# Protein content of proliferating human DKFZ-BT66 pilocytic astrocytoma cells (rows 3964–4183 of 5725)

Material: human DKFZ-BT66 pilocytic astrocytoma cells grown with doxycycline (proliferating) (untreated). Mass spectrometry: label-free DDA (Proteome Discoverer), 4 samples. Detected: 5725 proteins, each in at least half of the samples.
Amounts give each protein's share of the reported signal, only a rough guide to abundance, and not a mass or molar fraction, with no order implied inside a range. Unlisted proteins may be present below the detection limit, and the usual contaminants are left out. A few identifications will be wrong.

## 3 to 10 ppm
  AATF
  ABCC3
  ACADSB
  ADAM10
  AGPAT1
  ANAPC1
  ANKHD1
  ANKRD28
  AP2S1
  APOBEC3B
  ARID2
  ASCC2
  ASDURF
  ATE1
  ATL2
  ATP12A
  ATP2A3
  AURKA
  BAG5
  BAZ1A
  BCL3
  BNIP3L
  BPGM
  BRD8
  BSDC1
  C17orf75
  CADM1
  CARNMT1
  CCS
  CDC23
  CDCA2
  CDIPT
  CDK20
  CDKN2AIPNL
  CEMIP2
  CHPF2
  CNOT11
  COG1
  COG2
  COG6
  COG7
  COQ9
  CORO2B
  CREB1
  CTDP1
  CWC22
  CYTH1
  DCAF5
  DCAF8
  DCTD
  DECR2
  DOHH
  DUSP12
  EHBP1
  EHMT1
  EI24
  EIF4ENIF1
  ERAL1
  ERCC2
  ERCC5
  EXTL2
  F11R
  FADD
  FAF1
  FAM20C
  FBXO7
  FHIP2A
  FHL3
  FYCO1
  GAMT
  GATB
  GATD1
  GID8
  GLE1
  GLTP
  GPC1
  GRIPAP1
  GTF2E2
  HCLS1
  HDHD2
  HMG20A
  HSPA12A
  HTATIP2
  IGSF8
  IL6ST
  INPP1
  INTS2
  INTS4
  IQGAP3
  IRF9
  IRS1
  ISCA2
  ITSN1
  ITSN2
  JUND
  LRCH4
  LRIG1
  LRRC40
  MAPKAPK2
  MED16
  MED20
  MED28
  MED8
  METTL14
  MIS12
  MMAA
  MOCOS
  MON2
  MPHOSPH10
  MRPL52
  MRPL54
  MRPL55
  MRPS28
  MRPS6
  MTA3
  MVD
  MYO1E
  NAA30
  NAB1
  NCAPD3
  NEK7
  NF2
  NFIB
  NGDN
  NOL8
  NR3C1
  NSRP1
  NUDT19
  NUSAP1
  OCRL
  OTUD6B
  P3H2
  PDCD10
  PDCD11
  PDF
  PELO
  PHLDB2
  PIGO
  PLTP
  PNPO
  POLR1B
  POP1
  PPTC7
  PRCC
  PRXL2A
  QPCTL
  R3HDM2
  RAB11FIP1
  RABGGTB
  RASA3
  RBM42
  RCL1
  RFLNB
  RGS10
  RIN2
  RIOX2
  RMND1
  RPL7L1
  RRP1
  SAMD9
  SCRN2
  SDC1
  SDC3
  SEC14L2
  SELENOT
  SETD3
  SLC1A3
  SLC25A17
  SLC25A25
  SLC27A1
  SMARCA1
  SMARCA2
  SMARCAD1
  SNX33
  SNX4
  SPC24
  SPC25
  SPG21
  SPINDOC
  SPOUT1
  SRPK2
  STIM2
  STK25
  SUGP1
  SURF1
  TFPT
  THOC5
  THSD4
  TIMM29
  TMA16
  TMEM106B
  TMEM115
  TMEM192
  TMEM259
  TMEM70
  TNIP1
  TOE1
  TOR2A
  TPCN1
  TRAF2
  TRAPPC2L
  TRIM33
  TRUB1
  TTC17
  TTC28
  TTC4
  UBE2J1
  UGCG
  UPP1
  URB1
  VPS11
  VPS16
  VPS51
  XPO4
  YRDC
  YY1
  ZC3HAV1L
  ZCCHC3
  ZMYM4
  ZNFX1